**Gallus gallus ATP5F1B, ATP synthase F(1) complex catalytic subunit beta, mitochondrial**

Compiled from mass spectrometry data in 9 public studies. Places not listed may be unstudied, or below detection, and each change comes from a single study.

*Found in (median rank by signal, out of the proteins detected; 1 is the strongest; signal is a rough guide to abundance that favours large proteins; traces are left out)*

liver — no. 3 of 1200 (1 study)
DT40 cells — no. 19 of 5100 (2 studies, 13 to 25)
skeletal muscle — no. 9 of 1000 (1 study)
DF-1 cells — no. 33 of 2800 (1 study)
DF-1 cells (Gallus gallus with Infectious bursal disease virus) — no. 35 of 2900 (1 study)
bursa of Fabricius (Gallus gallus with Reticuloendotheliosis virus) — no. 130 of 5600 (1 study)
upper beak epithelium — no. 160 of 1500 (1 study)
egg tooth — no. 160 of 1400 (1 study)

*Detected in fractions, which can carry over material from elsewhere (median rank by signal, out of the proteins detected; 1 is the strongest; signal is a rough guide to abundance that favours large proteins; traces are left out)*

pectoralis major muscle, sarcoplasmic reticulum — no. 19 of 1700 (1 study)
inner ear, stereocilia-enriched extract — no. 95 of 850 (1 study)

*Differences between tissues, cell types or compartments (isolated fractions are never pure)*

Gallus gallus embryo cells; migrasomes (trypsin) vs cell body: 2.4-fold higher (n=2)